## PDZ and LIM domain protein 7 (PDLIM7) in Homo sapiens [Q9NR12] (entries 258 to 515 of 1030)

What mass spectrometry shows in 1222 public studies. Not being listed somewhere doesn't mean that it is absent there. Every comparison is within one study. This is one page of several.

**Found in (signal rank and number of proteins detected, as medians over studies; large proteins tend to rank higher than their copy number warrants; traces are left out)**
- NIH:OVCAR-3 cells	#970 of 4900 (1 study)
- DKFZ-BT66 cells	#1100 of 5700 (1 study)
- iPSC-derived midbrain progenitor cells	#1100 of 6700 (1 study)
- Caki-1 cells	#660 of 2200 (3 studies, 620 to 880)
- ovary	#840 of 3600 (2 studies, 830 to 850)
- A1847 cells	#930 of 4400 (1 study)
- SW480 cells	#1200 of 6700 (8 studies, middle half 830 to 1400)
- epithelium overlying fibroblastic foci	#710 of 2500 (1 study)
- glioma stem cells	#1200 of 7000 (3 studies, 560 to 3400)
- intrahepatic cholangiocarcinoma cell lines	#740 of 2700 (1 study)
- Panc 10.05 cells	#1100 of 5500 (1 study)
- liver sinusoidal endothelial cells	#1200 of 6800 (1 study)
- colorectal tumor	#910 of 4000 (5 studies, 380 to 1200)
- 786-O cells	#630 of 1900 (2 studies, 510 to 750)
- breast cell lines	#700 of 2300 (1 study)
- oral squamous cell carcinoma	#980 of 4600 (1 study)
- NCI-H292 cells	#1100 of 6000 (1 study)
- subcutaneous adipose tissue	#910 of 3900 (3 studies, 770 to 1500)
- amniotic fluid cells	#760 of 2700 (1 study)
- MCF7 and T47D cells	#1300 of 7400 (1 study)
- HK-2 cells	#990 of 4600 (2 studies, 710 to 1300)
- BLM cells	#1300 of 7700 (1 study)
- T24 cells	#980 of 4400 (4 studies, 830 to 1600)
- IGROV1 cells	#1100 of 5200 (1 study)
- melanoma tumor	#780 of 2700 (1 study)
- induced hepatocytes	#1100 of 5900 (1 study)
- cultured breast cell line	#1300 of 6900 (1 study)
- Calu-3 cells	#1300 of 7400 (2 studies, 670 to 1900)
- MO3.13 cells	#720 of 2200 (2 studies, 570 to 860)
- esophagus	#1000 of 4600 (4 studies, 500 to 1400)
- cultured adipocytes	#1200 of 6000 (1 study)
- EGI-1 cells	#1200 of 5800 (1 study)
- HPAC cells	#760 of 2400 (3 studies, 360 to 1500)
- MIA PaCa-2 cells	#1100 of 5200 (12 studies, middle half 870 to 1400)
- THP-1 cells (Homo sapiens with Semliki Forest virus)	#1100 of 4900 (1 study)
- articular chondrocytes	#980 of 4000 (2 studies, 500 to 1500)
- Panc-1 cells	#1200 of 5900 (6 studies, 870 to 1700)
- anus	#790 of 2600 (1 study)
- keratinocytes	#1000 of 4100 (6 studies, 290 to 1400)
- leukocytes	#460 of 880 (1 study)
- A2780 cells	#1200 of 6100 (4 studies, 850 to 1300)
- NCI-H23 cells	#1200 of 5400 (2 studies, 680 to 1600)
- bronchial epithelial cells	#960 of 3700 (3 studies, 410 to 2000)
- NCI-H1975 cells	#1200 of 5500 (2 studies, 940 to 1400)
- HaCaT cells	#1100 of 4900 (6 studies, 910 to 1900)
- SW480 and SW620 cells	#960 of 3700 (1 study)
- U-87 MG cells	#1100 of 5200 (4 studies, 270 to 1200)
- MD55A3 cells	#1400 of 7700 (1 study)
- H1688 cells	#750 of 2200 (1 study)
- WM239A cells	#1400 of 7200 (1 study)
- HCC38 cells	#500 of 960 (1 study)
- THP-1 macrophages (Homo sapiens with Vaccinia virus)	#1400 of 7200 (1 study)
- skeletal muscle myotubes	#950 of 3400 (2 studies, 600 to 1300)
- visceral adipose tissue	#730 of 2000 (2 studies, 460 to 1000)
- HSMM-C3 cells	#1000 of 4100 (1 study)
- JSQ-3 cells	#940 of 3300 (1 study)
- LPS141 cells	#1300 of 6600 (1 study)
- HCT116 cells	#1200 of 5100 (34 studies, middle half 940 to 1500)
- pericytes	#1300 of 6500 (1 study)
- blood neutrophils	#1000 of 3800 (9 studies, middle half 970 to 1100)
- KM12 cells	#1400 of 6700 (1 study)
- SCC-25 cells	#950 of 3300 (1 study)
- N/TERT-1 keratinocytes	#1400 of 6900 (1 study)
- mature scar	#630 of 1400 (1 study)
- iPSC-derived cardiac cells	#1400 of 6800 (1 study)
- testis	#1000 of 3900 (2 studies, 800 to 1300)
- SW1710 cells	#850 of 2500 (1 study)
- placenta barrier model	#1400 of 7000 (1 study)
- pericytes (Homo sapiens with Human immunodeficiency virus 1 with Severe acute respiratory syndrome coronavirus 2)	#1400 of 6500 (1 study)
- gingival crevicular fluid	#500 of 880 (1 study)
- organotypic epidermis	#1400 of 6700 (1 study)
- pancreatic cancer cells	#1300 of 6300 (3 studies, 1300 to 1900)
- BT-549 cells	#1300 of 5900 (4 studies, 1000 to 3100)
- THP-1 macrophages	#1200 of 4800 (9 studies, middle half 900 to 1300)
- A431/CCKBR cells	#1000 of 3500 (1 study)
- A549 cells	#1400 of 6300 (26 studies, middle half 1000 to 2100)
- urothelial tumor cells	#1100 of 3700 (1 study)
- HFE cells	#710 of 1700 (1 study)
- duodenum	#630 of 1300 (2 studies, 600 to 670)
- MDA-MB-231-LM2 cells	#1300 of 5600 (1 study)
- pericytes (Homo sapiens with Severe acute respiratory syndrome coronavirus 2)	#1400 of 6500 (1 study)
- LN-18 cells	#840 of 2300 (1 study)
- A375 cells	#1400 of 5900 (14 studies, middle half 1100 to 1600)
- epithelial cells	#950 of 2900 (1 study)
- RKO cells	#1300 of 5200 (9 studies, middle half 1200 to 1700)
- pancreatic tumor epithelium	#1000 of 3200 (1 study)
- meninges	#940 of 2800 (2 studies, 860 to 1000)
- A375R cells	#1300 of 5600 (1 study)
- melanoma	#1500 of 7300 (3 studies, 1100 to 2200)
- CHLA-266 cells	#940 of 2700 (1 study)
- pancreatic stellate cells	#920 of 2600 (2 studies, 190 to 1700)
- colon cancer cells	#1400 of 6100 (1 study)
- HMEC-1 cells	#1000 of 3300 (1 study)
- gastric cancer cell lines	#1600 of 7500 (1 study)
- kidney tubulointerstitium	#1500 of 6800 (1 study)
- THP-1 cells (Homo sapiens with Mycobacterium marinum)	#1000 of 3100 (1 study)
- alveoli	#680 of 1400 (1 study)
- Capan-2 cells	#900 of 2400 (3 studies, 880 to 1300)
- BeWo b30 cells	#1200 of 4000 (1 study)
- OVCAR-3 cells	#1600 of 7300 (3 studies, 880 to 2500)
- OVSAHO cells	#1300 of 5000 (1 study)
- gingival epithelial cells	#620 of 1100 (1 study)
- ileum	#1100 of 3500 (1 study)
- pancreatic cancer cell lines	#1100 of 3500 (1 study)
- breast tumor	#1100 of 3200 (7 studies, 690 to 3100)
- hCMEC/D3 cells	#1400 of 5500 (2 studies, 1100 to 1700)
- WM-266-4 cells	#920 of 2500 (1 study)
- thyroid gland	#1200 of 4100 (2 studies, 890 to 1500)
- OVCAR-8 cells	#1400 of 6000 (3 studies, 590 to 1600)
- Ishikawa cells	#1400 of 5400 (2 studies, 1300 to 1400)
- H292 cells	#760 of 1700 (1 study)
- thrombus	#900 of 2300 (1 study)
- EBC-1 cells	#1600 of 7100 (1 study)
- A431 cells	#1700 of 7900 (3 studies, 1200 to 2300)
- pancreatic neuroendocrine neoplasm	#1600 of 7000 (1 study)
- skin	#1100 of 3400 (10 studies, middle half 690 to 1500)
- iris	#1000 of 2800 (1 study)
- LN-229 cells	#1000 of 2900 (1 study)
- pelvis bone marrow	#1400 of 5500 (1 study)
- 3D bone model	#1100 of 3300 (1 study)
- MEL202 R625G-DEG cells	#1800 of 7900 (1 study)
- retinal pigment epithelium	#1700 of 7100 (1 study)
- head and neck squamous cell carcinoma tumor	#1900 of 9200 (1 study)
- H1299 cells	#1700 of 7300 (3 studies, 750 to 2300)
- MDA-MB-435 cells	#890 of 2000 (1 study)
- pleura	#1500 of 5500 (1 study)
- Hep3B2.1-7 cells	#1600 of 6600 (1 study)
- metastatic tumor	#910 of 2100 (1 study)
- rectal cancer	#1300 of 4000 (1 study)
- U1 cells (Homo sapiens with Human immunodeficiency virus 1)	#1600 of 6400 (1 study)
- mammary epithelial and breast cancer cell lines	#1300 of 4300 (1 study)
- U251 cells	#1500 of 5400 (3 studies, 1300 to 1900)
- A549 cells (Homo sapiens with Human adenovirus C serotype 5)	#1500 of 5600 (1 study)
- monocyte-derived dendritic cells	#950 of 2100 (1 study)
- QH cells	#1200 of 3500 (1 study)
- HCT-15 cells	#1600 of 5900 (2 studies, 980 to 2200)
- MCF10A cells	#1400 of 4500 (10 studies, middle half 990 to 1800)
- MNT-1 cells	#1600 of 5800 (2 studies, 1400 to 1800)
- OCI-AML3 cells	#1400 of 4300 (3 studies, 1100 to 1600)
- HBLAK cells	#1000 of 2400 (1 study)
- bladder cancer cell lines	#1500 of 4900 (1 study)
- NCI-H660 cells	#2100 of 9500 (1 study)
- embryonic stem cells	#1800 of 7100 (6 studies, 1500 to 4800)
- SU-DIPGXIII cells	#1100 of 2600 (1 study)
- kidney organoids	#1300 of 3800 (2 studies, 1300 to 1400)
- BT-20 cells	#1700 of 6000 (2 studies, 1400 to 1900)
- CuFi-5 cells	#1300 of 3700 (1 study)
- kidney cortex	#1200 of 3100 (3 studies, 170 to 1400)
- D283 Med cells	#2100 of 9600 (1 study)
- THP-1 cells	#1400 of 4400 (20 studies, middle half 820 to 1900)
- monocytes	#1300 of 3400 (2 studies, 1200 to 1300)
- A549 cells (Homo sapiens with Severe acute respiratory syndrome coronavirus 2)	#1400 of 4100 (4 studies, 1100 to 2200)
- A673 cells	#1700 of 5900 (2 studies, 1600 to 1700)
- gingival crevicular fluid (Homo sapiens with microbial community)	#1100 of 2500 (1 study)
- MCF7-TR cells	#790 of 1300 (1 study)
- anterior lens capsule	#1600 of 5500 (1 study)
- HEK293A cells	#1500 of 4400 (1 study)
- endometrium	#1400 of 4000 (1 study)
- heart	#1500 of 4200 (3 studies, 1100 to 2300)
- H1792 cells	#1200 of 2900 (1 study)
- MDA-MB-468 cells	#1700 of 5600 (5 studies, 1500 to 2400)
- intestine	#1100 of 2400 (2 studies, 800 to 1400)
- induced pluripotent stem cells	#1900 of 7300 (17 studies, middle half 1400 to 2500)
- SUIT-2 cells	#1100 of 2300 (2 studies)
- tumor pericytes	#1700 of 5600 (1 study)
- epidermal keratinocytes	#830 of 1300 (1 study)
- cancer cell lines	#1900 of 6900 (2 studies, 1400 to 2400)
- K562 cells	#1800 of 5900 (23 studies, middle half 1400 to 2000)
- Huh7 cells (Homo sapiens with MERS coronavirus)	#1900 of 6900 (1 study)
- NLF cells	#1400 of 3600 (1 study)
- mural thrombus	#960 of 1700 (1 study)
- kidney	#1400 of 3900 (5 studies, 930 to 1700)
- liver spheroids	#1800 of 5900 (1 study)
- H460 cells	#1900 of 6500 (1 study)
- ovarian clear cell carcinoma cells	#1800 of 6100 (1 study)
- RD cells	#2100 of 7700 (2 studies, 2000 to 2100)
- right atrium	#1700 of 5200 (2 studies)
- UM-UC-3 cells	#1500 of 4100 (2 studies, 1200 to 1800)
- cardiac organoids	#1700 of 5200 (2 studies, 1100 to 2400)
- OCI cells	#1300 of 2900 (1 study)
- choroid plexus organoids	#1900 of 6300 (1 study)
- triple-negative breast cancer cells	#1100 of 2300 (1 study)
- oral squamous cell carcinoma tissue	#980 of 1700 (1 study)
- kidney tubules	#1700 of 5000 (1 study)
- SK-MEL-2 cells	#1900 of 6600 (1 study)
- glioblastoma stem cells	#1300 of 2900 (2 studies, 1200 to 1400)
- BE(2)-C cells	#1800 of 5400 (2 studies, 1600 to 1900)
- NALM-6 cells	#2200 of 8100 (1 study)
- neutrophils	#1300 of 2900 (5 studies, 1100 to 1600)
- cardiac microtissue	#1400 of 3300 (1 study)
- SCC61 cells	#1400 of 3300 (1 study)
- SKM-1 cells	#1900 of 6000 (1 study)
- lymphoma cell lines	#2300 of 9100 (1 study)
- HCC1937 cells	#1600 of 4100 (1 study)
- HEL92.1.7 cells	#1900 of 5800 (1 study)
- 451Lu cells	#1600 of 4000 (1 study)
- pancreatic duct-like organoids	#1800 of 5200 (2 studies, 1700 to 1900)
- thyroid	#1100 of 1900 (1 study)
- Hs 766T cells	#1200 of 2400 (2 studies, 1200 to 1300)
- Huh7 cells (Homo sapiens with Severe acute respiratory syndrome coronavirus 2)	#1900 of 5900 (2 studies, 1300 to 2500)
- OE19 cells	#1400 of 3200 (1 study)
- mature monocyte-derived dendritic cells (Homo sapiens with human herpesvirus 1)	#1500 of 3800 (1 study)
- limbal epithelial stem cells	#1600 of 4100 (1 study)
- Patu-T cells	#1300 of 2800 (1 study)
- LOUCY cells	#1500 of 3600 (1 study)
- MV4-11 cells	#2000 of 6300 (6 studies, 1200 to 2400)
- Flp-In T-REx 293 cells	#2300 of 8300 (1 study)
- teratoma	#1500 of 3400 (1 study)
- granulosa cells	#1600 of 4000 (4 studies, 860 to 2400)
- iPS cells	#2200 of 7100 (2 studies, 1400 to 2900)
- colorectal adenoma	#1900 of 5200 (2 studies, 1700 to 2100)
- stem cell-derived cerebral organoids	#1900 of 5600 (1 study)
- cartilage chondrocytes	#1400 of 3100 (1 study)
- TEX cells	#2100 of 6800 (1 study)
- SH-SY5Y cells	#2300 of 7500 (11 studies, middle half 1700 to 2600)
- MCF-7 cells	#1800 of 4700 (27 studies, middle half 1400 to 2100)
- OE33 cells	#1800 of 4600 (2 studies, 1400 to 2200)
- microglia	#2200 of 7200 (1 study)
- adrenal medulla	#1300 of 2400 (1 study)
- HL-60 cells	#2000 of 5700 (3 studies, 1200 to 3300)
- myospheres	#1300 of 2500 (1 study)
- HAP1 cells	#2200 of 7100 (10 studies, middle half 1900 to 2600)
- SQ20B cells	#1500 of 3200 (1 study)
- MelJuSo cells	#1900 of 5000 (2 studies, 1400 to 2500)
- NCI-H1568 cells	#2300 of 7200 (1 study)
- PEO1 cells	#2100 of 6300 (1 study)
- BxPC-3 cells	#1600 of 3300 (3 studies, 550 to 1600)
- A549 cells (Homo sapiens with Simian adenovirus Y25 with Severe acute respiratory syndrome coronavirus 2)	#2200 of 6400 (1 study)
- left ventricle	#1900 of 5000 (5 studies, 1500 to 2700)
- HGEK-16 gingival keratinocytes (Homo sapiens with Aggregatibacter aphrophilus)	#1600 of 3300 (1 study)
- NT2-D1 cells	#1900 of 4800 (1 study)
- OV81.2 cells	#2300 of 7200 (1 study)
- SGBS preadipocytes	#1400 of 2600 (1 study)
- tonsil	#1900 of 5000 (1 study)
- monocyte-derived mature dendritic cells (Homo sapiens with Human alphaherpesvirus 1)	#1700 of 3900 (1 study)
- iPSC-derived macrophages	#2000 of 5300 (3 studies, 1500 to 4200)
- HFF cells infected with parasites (Toxoplasma gondii with Homo sapiens)	#1800 of 4000 (1 study)
- H9 embryonic stem cells	#1900 of 4600 (1 study)
- RS4;11 cells	#2100 of 5800 (1 study)
- Huh7 xenograft tumor (Homo sapiens with Mus musculus)	#1800 of 4400 (1 study)
- BT12 cells	#1300 of 2400 (1 study)
- LS180 cells	#2900 of 11000 (1 study)
- cultured cancer cells	#2500 of 8300 (1 study)
- Huh7 cells (Homo sapiens with Poliovirus)	#1200 of 1800 (1 study)
- MEG-01 cells	#2400 of 7300 (2 studies, 2200 to 2600)
- interventricular septum	#2100 of 5400 (1 study)
- mature monocyte-derived dendritic cells (Homo sapiens with human herpesvirus 2)	#1800 of 3800 (1 study)
- UMRC-2 cells	#1400 of 2400 (1 study)
- HGEK-16 gingival keratinocytes	#1600 of 3100 (1 study)
- HGEK-16 gingival keratinocytes (Homo sapiens with Aggregatibacter actinomycetemcomitans)	#1600 of 3300 (1 study)
- placenta	#1400 of 2500 (1 study)
- H4 neuroglioma cells	#1700 of 3500 (1 study)
- blood	#1700 of 3400 (1 study)
- exocrine pancreas parenchyma	#1400 of 2500 (1 study)
- skull bone marrow	#1900 of 4300 (1 study)
- MKN45 cells	#1400 of 2400 (1 study)
- LS1034 cells	#2600 of 7900 (1 study)
- Merkel cell carcinoma xenograft tumor (Homo sapiens with Mus musculus)	#3000 of 11000 (1 study)